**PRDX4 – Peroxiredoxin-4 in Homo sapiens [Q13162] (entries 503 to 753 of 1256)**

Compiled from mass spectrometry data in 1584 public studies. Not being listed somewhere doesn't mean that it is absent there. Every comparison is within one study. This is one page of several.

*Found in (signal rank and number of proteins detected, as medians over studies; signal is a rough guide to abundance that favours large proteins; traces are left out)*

* LNCaP-abl cells — rank 500 of 1900 (1 study)
* differentiated neurons — rank 660 of 3200 (1 study)
* HPDE cells — rank 590 of 2500 (1 study)
* HEK293T cells (Homo sapiens with Human immunodeficiency virus 2) — rank 330 of 810 (1 study)
* C1R cells — rank 560 of 2200 (1 study)
* keratinocytes — rank 750 of 4100 (6 studies, 620 to 920)
* dermal lymphatic endothelial cells — rank 800 of 4600 (1 study)
* OVCAR-8 cells — rank 920 of 6000 (3 studies, 600 to 1900)
* N/TERT keratinocytes — rank 810 of 4700 (1 study)
* SCC-25 cells — rank 670 of 3300 (1 study)
* occipital cortex — rank 730 of 3800 (1 study)
* NUGC cells — rank 560 of 2200 (1 study)
* peripheral blood leukemia cells — rank 890 of 5600 (3 studies, 820 to 1200)
* adipose-derived stem cells — rank 660 of 3100 (1 study)
* THP-1 cells (Homo sapiens with Mycobacterium marinum) — rank 660 of 3100 (1 study)
* stem cell-derived cardiomyocyte aggregates — rank 750 of 4000 (1 study)
* iPSC-derived macrophages — rank 800 of 4500 (4 studies, 490 to 870)
* neural stem cell spheroids — rank 610 of 2600 (1 study)
* ABC-1 cells — rank 690 of 3300 (1 study)
* HEL cells — rank 890 of 5500 (1 study)
* motor cortex — rank 660 of 3000 (1 study)
* breast — rank 570 of 2300 (6 studies, 48 to 1500)
* NCI-H292 cells — rank 540 of 2000 (1 study)
* triple-negative breast cancer cells — rank 580 of 2300 (1 study)
* Hs 578T cells — rank 920 of 5800 (1 study)
* urinary bladder — rank 670 of 3100 (2 studies, 480 to 870)
* olfactory mucosa — rank 700 of 3300 (1 study)
* colon cancer cells — rank 950 of 6100 (1 study)
* OV81.2 cells — rank 1000 of 7200 (1 study)
* SK-N-SH cells (Homo sapiens with Severe acute respiratory syndrome coronavirus 2) — rank 840 of 4600 (1 study)
* thyroid gland — rank 790 of 4100 (2 studies, 540 to 1000)
* pelvis bone marrow — rank 910 of 5500 (1 study)
* enteroids — rank 980 of 6300 (1 study)
* OKF6/TERT1 cells — rank 790 of 4100 (1 study)
* AC16 cells (Homo sapiens with Severe acute respiratory syndrome coronavirus 2) — rank 820 of 4400 (1 study)
* lung — rank 700 of 3200 (10 studies, middle half 540 to 960)
* colon goblet cells — rank 1000 of 6800 (1 study)
* induced neurons — rank 950 of 5900 (5 studies, 58 to 1200)
* HaCaT cells — rank 620 of 2500 (9 studies, middle half 560 to 930)
* A673 cells — rank 960 of 5900 (2 studies, 640 to 1300)
* urothelial tumor cells — rank 760 of 3700 (1 study)
* KURAMOCHI cells — rank 890 of 5100 (1 study)
* feces — rank 310 of 610 (1 study)
* T47D cells — rank 810 of 4300 (8 studies, middle half 360 to 1700)
* ALL-SIL cells — rank 720 of 3300 (1 study)
* SUIT-2 cells — rank 600 of 2300 (2 studies, 570 to 640)
* Hs 766T cells — rank 620 of 2400 (2 studies, 600 to 640)
* sputum — rank 540 of 1800 (3 studies, 490 to 1100)
* skull bone marrow — rank 840 of 4300 (1 study)
* craniopharyngioma — rank 770 of 3600 (1 study)
* RPE1 cells — rank 690 of 3000 (6 studies, 74 to 910)
* urothelial tumoroids — rank 790 of 3800 (1 study)
* iPSC-derived astrocytes (Homo sapiens with JC polyomavirus) — rank 1100 of 7600 (1 study)
* LN-229 cells — rank 690 of 2900 (1 study)
* kidney tubular epithelial cells — rank 1200 of 9200 (1 study)
* MV4-11 cells — rank 1000 of 6300 (6 studies, 410 to 4000)
* monocytes (Homo sapiens with Zika virus) — rank 690 of 2800 (1 study)
* mitral valve — rank 700 of 3000 (1 study)
* iPSC-derived microglia — rank 890 of 4800 (4 studies, 390 to 1400)
* skin organoid epidermis — rank 1100 of 7100 (1 study)
* Ramos cells — rank 870 of 4500 (5 studies, 95 to 2000)
* neurons — rank 990 of 5800 (1 study)
* iPSC-derived dopaminergic neurons — rank 1200 of 8800 (1 study)
* NUGC-4 cells — rank 640 of 2300 (1 study)
* NCI-H1568 cells — rank 1100 of 7200 (1 study)
* Jurkat cells — rank 1100 of 6500 (15 studies, middle half 850 to 1400)
* bone marrow-derived mesenchymal stromal cells — rank 340 of 650 (1 study)
* MD55A3 cells — rank 1200 of 7700 (1 study)
* cardiac organoids — rank 970 of 5200 (2 studies, 940 to 1000)
* A375R cells — rank 1000 of 5600 (1 study)
* neural stem cells — rank 1200 of 8400 (2 studies, 1200 to 1300)
* B-ALL cells — rank 570 of 1800 (1 study)
* sonicate fluid — rank 580 of 1900 (2 studies, 570 to 590)
* A549-hACE2 cells — rank 1100 of 6700 (1 study)
* peripheral blood AML blasts — rank 1000 of 5500 (1 study)
* H226 cells — rank 760 of 3100 (1 study)
* hTERT RPE-1 cells — rank 1100 of 7100 (3 studies, 190 to 2300)
* bone marrow leukemic blasts — rank 630 of 2200 (1 study)
* osteosarcoma cells — rank 1100 of 7100 (1 study)
* neuroblastoma cells — rank 540 of 1600 (3 studies, 170 to 1000)
* DU145 cells — rank 1100 of 6200 (2 studies, 640 to 1500)
* MOLT-16 cells — rank 790 of 3400 (1 study)
* small airway — rank 700 of 2600 (1 study)
* KBM-7 cells — rank 1200 of 7500 (1 study)
* skin tumor — rank 1100 of 6500 (1 study)
* proximal tubular epithelial cells — rank 1100 of 6400 (1 study)
* Panc 10.05 cells — rank 1000 of 5500 (1 study)
* mural thrombus — rank 580 of 1700 (1 study)
* limbal epithelial stem cells — rank 890 of 4100 (1 study)
* pancreatic stellate cells — rank 710 of 2600 (2 studies, 400 to 1000)
* WM-266-4 cells — rank 690 of 2500 (1 study)
* A549-hACE2 cells (Homo sapiens with Severe acute respiratory syndrome coronavirus 2) — rank 1100 of 6700 (1 study)
* ACHN cells — rank 820 of 3400 (1 study)
* CD34+ hematopoietic stem/progenitor cells — rank 1200 of 7000 (1 study)
* pancreatic neuroendocrine neoplasm — rank 1200 of 7000 (1 study)
* H1792 cells — rank 760 of 2900 (1 study)
* A2780 cells — rank 1100 of 6100 (4 studies, 910 to 1400)
* GP2d cells — rank 1100 of 6200 (1 study)
* MUTZ-3 cells — rank 910 of 4200 (1 study)
* bone marrow — rank 870 of 3800 (2 studies, 700 to 1000)
* NCI-H838 cells — rank 790 of 3100 (1 study)
* ascending colon — rank 670 of 2300 (1 study)
* right atrial appendage — rank 890 of 3900 (1 study)
* epidermis of skin equivalent — rank 860 of 3700 (1 study)
* LPS141 cells — rank 1200 of 6600 (1 study)
* metastatic pancreatic ductal adenocarcinoma tumor — rank 1200 of 7000 (1 study)
* Capan-2 cells — rank 700 of 2400 (3 studies, 630 to 890)
* CFPAC-1 cells — rank 670 of 2200 (2 studies, 600 to 730)
* iPSC-derived cortical neurons — rank 1100 of 5500 (2 studies, 670 to 1400)
* skeletal muscle myotubes — rank 840 of 3400 (2 studies, 680 to 1000)
* UPMD2 cells — rank 810 of 3200 (1 study)
* colon submucosa/wall — rank 790 of 3000 (1 study)
* luminal progenitor cells — rank 1100 of 5800 (1 study)
* HUVEC-CS cells — rank 1100 of 5900 (1 study)
* SQ20B cells — rank 820 of 3200 (1 study)
* heart — rank 760 of 2800 (5 studies, 430 to 1500)
* saliva — rank 400 of 750 (4 studies, 320 to 490)
* Caki-1 cells — rank 680 of 2200 (3 studies, 410 to 700)
* HFFF-TERT fibroblasts (Homo sapiens with human cytomegalovirus) — rank 1100 of 5800 (1 study)
* iPSC-derived neural stem cells (Homo sapiens with Zika virus) — rank 560 of 1500 (1 study)
* OE19 cells — rank 830 of 3200 (1 study)
* differentiated neural progenitor cells — rank 1100 of 5900 (1 study)
* KM12L4a cells — rank 1100 of 5600 (1 study)
* parietal cortex — rank 890 of 3700 (1 study)
* HFE cells — rank 600 of 1700 (1 study)
* alveoli — rank 550 of 1400 (1 study)
* ReN-derived astrocytes — rank 710 of 2300 (1 study)
* cortex-derived Silk-Ovarioids — rank 360 of 580 (1 study)
* CCRF-CEM cells — rank 890 of 3600 (1 study)
* NCI-H23 cells — rank 1100 of 5400 (2 studies, 990 to 1200)
* SNU-C5 cells (Homo sapiens with Escherichia coli) — rank 1400 of 9100 (1 study)
* ventricular zone — rank 760 of 2600 (1 study)
* renal proximal tubular epithelial cells — rank 1300 of 7500 (1 study)
* trophectoderm-like cells — rank 1400 of 8600 (1 study)
* subcutaneous adipose tissue — rank 830 of 3100 (4 studies, 540 to 1300)
* MEL202 R625G-DEG cells — rank 1300 of 7900 (1 study)
* PL45 cells — rank 750 of 2500 (1 study)
* AML blasts — rank 1100 of 5800 (2 studies, 880 to 1400)
* brain — rank 1000 of 4500 (4 studies, 660 to 1300)
* left atrial appendage — rank 700 of 2200 (1 study)
* 2-cell embryo — rank 1200 of 6100 (1 study)
* renal proximal tubular epithelial cells (Homo sapiens with BK polyomavirus) — rank 1300 of 7500 (1 study)
* HCC38 cells — rank 470 of 960 (1 study)
* hCMEC/D3 cells — rank 1100 of 5500 (2 studies, 400 to 1800)
* outer annulus fibrosus — rank 590 of 1500 (1 study)
* blood plasma — rank 400 of 680 (2 studies, 150 to 640)
* MKN45 cells — rank 750 of 2400 (1 study)
* patient-derived glioblastoma cells — rank 970 of 4100 (1 study)
* HCA2 fibroblasts — rank 680 of 2000 (1 study)
* BEAS-2B cells — rank 770 of 2500 (3 studies, 590 to 1100)
* HPB-ALL cells — rank 880 of 3200 (1 study)
* RERF-LC-KJ cells — rank 880 of 3300 (1 study)
* THP-1 cells (Homo sapiens with Semliki Forest virus) — rank 1100 of 4900 (1 study)
* iPSC-derived neural stem cells — rank 600 of 1500 (1 study)
* HSMM-C3 cells — rank 1000 of 4100 (1 study)
* temporal lobe — rank 960 of 3800 (1 study)
* metastatic tumor — rank 710 of 2100 (1 study)
* medulla-derived Silk-Ovarioids — rank 380 of 580 (1 study)
* muscle-tendon tissue — rank 860 of 3000 (1 study)
* PEER cells — rank 910 of 3400 (1 study)
* nucleus pulposus — rank 450 of 830 (1 study)
* dermis — rank 790 of 2500 (2 studies, 360 to 1200)
* GSC456 glioblastoma stem cells — rank 1300 of 7000 (1 study)
* menstrual blood-derived mesenchymal stem cells — rank 560 of 1300 (1 study)
* urothelial cells — rank 1400 of 7500 (1 study)
* 92-1 cells — rank 860 of 2900 (1 study)
* OCI cells — rank 850 of 2900 (1 study)
* CHP-212 cells — rank 700 of 1900 (1 study)
* thrombus — rank 670 of 1800 (2 studies, 400 to 930)
* left atrium — rank 1200 of 5300 (1 study)
* iPSC-derived neural stem cells (Homo sapiens with Dengue virus) — rank 620 of 1500 (1 study)
* retina — rank 1000 of 4100 (2 studies, 270 to 1800)
* T cells — rank 1000 of 3900 (6 studies, 350 to 1200)
* NP/inner annulus fibrosus — rank 510 of 990 (1 study)
* MCF7 and T47D cells — rank 1400 of 7400 (1 study)
* HT-1080 cells — rank 1100 of 5000 (5 studies, 710 to 3400)
* SNU-475 cells — rank 520 of 1000 (1 study)
* left ventricle — rank 1200 of 5000 (5 studies, 1100 to 1300)
* right atrium — rank 1200 of 5200 (2 studies, 960 to 1400)
* arterial media — rank 430 of 670 (1 study)
* OCI-AML3 cells — rank 1100 of 4300 (3 studies, 210 to 1200)
* K029A cells — rank 1400 of 6600 (1 study)
* MO3.13 cells — rank 740 of 2000 (3 studies, 450 to 1400)
* SUP-T1 cells — rank 930 of 3100 (1 study)
* HSC-6 cells — rank 950 of 3200 (1 study)
* hippocampal graft (Homo sapiens with Mus musculus) — rank 1500 of 7600 (1 study)
* JeKo-1 cells — rank 1200 of 5500 (1 study)
* CaOV3 cells — rank 1200 of 5000 (1 study)
* P12-ICHIKAWA cells — rank 970 of 3300 (1 study)
* skin — rank 900 of 2900 (11 studies, middle half 590 to 1100)
* synovial membrane — rank 1400 of 7000 (1 study)
* nasal secretions — rank 630 of 1400 (1 study)
* urothelial cells (Homo sapiens with BK polyomavirus) — rank 1500 of 7500 (1 study)
* jejunal enterocytes — rank 1300 of 6200 (1 study)
* LNCaP AI cells — rank 1400 of 6700 (1 study)
* ocular surface — rank 680 of 1600 (1 study)
* HSB-2 cells — rank 980 of 3300 (1 study)
* decidua — rank 740 of 1900 (1 study)
* PNT1A cells — rank 1200 of 5300 (1 study)
* A-498 cells — rank 1200 of 5300 (2 studies, 830 to 1700)
* MRC-5 cells (Homo sapiens with Simian adenovirus Y25 with Severe acute respiratory syndrome coronavirus 2) — rank 1300 of 5900 (1 study)
* HPAF-II cells — rank 890 of 2700 (3 studies, 330 to 1100)
* iris — rank 900 of 2800 (1 study)
* KARPAS-45 cells — rank 1000 of 3400 (1 study)
* monocytes — rank 920 of 2800 (3 studies, 590 to 1300)
* nasal mucosa — rank 510 of 860 (1 study)
* breast cell lines — rank 840 of 2300 (1 study)
* 143B cells — rank 1200 of 4500 (1 study)
* EGI-1 cells — rank 1300 of 5800 (1 study)
* stratum corneum — rank 1000 of 3500 (1 study)
* high-grade glioma — rank 1000 of 3500 (2 studies, 860 to 1200)
* SeAx cells — rank 1000 of 3500 (1 study)
* gingival crevicular fluid (Homo sapiens with microbial community) — rank 860 of 2500 (1 study)
* SGBS preadipocytes — rank 890 of 2600 (1 study)
* germinal vesicle oocytes — rank 1400 of 6000 (1 study)
* mammary gland — rank 540 of 950 (1 study)
* SNU-C5 cells — rank 1600 of 8000 (1 study)
* dermal microvascular endothelial cells — rank 1400 of 6700 (2 studies, 530 to 2300)
* H292 cells — rank 720 of 1700 (1 study)
* esophagus — rank 930 of 2800 (6 studies, 310 to 1800)
* SW1990 cells — rank 1500 of 7000 (1 study)
* inner annulus fibrosus — rank 550 of 970 (1 study)
* blood platelets — rank 780 of 1900 (3 studies, 410 to 1600)
* esophageal epithelium — rank 890 of 2500 (1 study)
* A549 cells (Homo sapiens with Simian adenovirus Y25 with Severe acute respiratory syndrome coronavirus 2) — rank 1400 of 6400 (1 study)
* HCCLM3 cells — rank 1400 of 5800 (1 study)
* midbrain organoids — rank 1200 of 4400 (2 studies, 840 to 1600)
* lymph node — rank 810 of 2000 (1 study)
* lymphoblastoid cells — rank 1100 of 3600 (2 studies)
* BxPC-3 cells — rank 970 of 2800 (4 studies, 220 to 1000)
* lung airway cells — rank 700 of 1500 (1 study)
* MDA-MB-436 cells — rank 750 of 1600 (1 study)
* neural retina — rank 530 of 810 (1 study)
* CD4+ T cells — rank 1300 of 5200 (4 studies, 540 to 1900)
* HLE-B3 cells — rank 1300 of 4600 (1 study)
* NIH:OVCAR-3 cells — rank 1300 of 4900 (1 study)
* proximal colon — rank 740 of 1600 (1 study)
* skeletal muscle fibers — rank 870 of 2200 (7 studies, 280 to 1300)
* blastocyst — rank 1400 of 5800 (1 study)
* peripheral blood leukocytes — rank 1200 of 4100 (1 study)
* distal colon — rank 740 of 1600 (1 study)
* T-ALL cells — rank 1300 of 4800 (2 studies, 1000 to 1600)
* bronchial epithelial cells — rank 1200 of 3700 (3 studies, 530 to 1700)
* monocyte-derived mature dendritic cells (Homo sapiens with Human alphaherpesvirus 1) — rank 1200 of 3900 (1 study)
* HCT-15 cells — rank 1500 of 5900 (2 studies, 160 to 2800)
* mammary epithelial and breast cancer cell lines — rank 1300 of 4300 (1 study)
* low-grade serous ovarian carcinoma cell lines — rank 1500 of 5500 (1 study)
* activated CD4+ T cells — rank 1200 of 3400 (1 study)
* cortical neurons — rank 930 of 2200 (1 study)
* RH36 cells — rank 1300 of 4300 (1 study)
* interventricular septum — rank 1500 of 5400 (1 study)